LOC100273735, Glucose-6-phosphate 1-epimerase, Zea mays

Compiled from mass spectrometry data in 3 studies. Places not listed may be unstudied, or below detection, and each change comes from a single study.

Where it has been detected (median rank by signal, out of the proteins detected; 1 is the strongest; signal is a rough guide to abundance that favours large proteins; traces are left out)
- leaf  rank 480 of 1500 (2 studies, 420 to 540)

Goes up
- roots of greenhouse-grown maize plants inoculated with Andropogon virginicus soil rhizobiota; live vs autoclaved Andropogon inoculum, both under drought: 2.7-fold (n=3)
- roots of greenhouse-grown maize plants inoculated with Andropogon virginicus soil rhizobiota; live vs autoclaved Andropogon inoculum, both under ambient moisture: 3.8-fold (n=3)